## S-formylglutathione hydrolase (APZ42_027290), Daphnia magna

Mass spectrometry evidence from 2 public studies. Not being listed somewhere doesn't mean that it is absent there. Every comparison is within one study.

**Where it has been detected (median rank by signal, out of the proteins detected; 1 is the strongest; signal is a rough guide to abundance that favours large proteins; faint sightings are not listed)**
gut	rank 460 of 5000 (1 study)
whole body	rank 430 of 4400 (1 study)
whole organism	rank 800 of 2300 (1 study)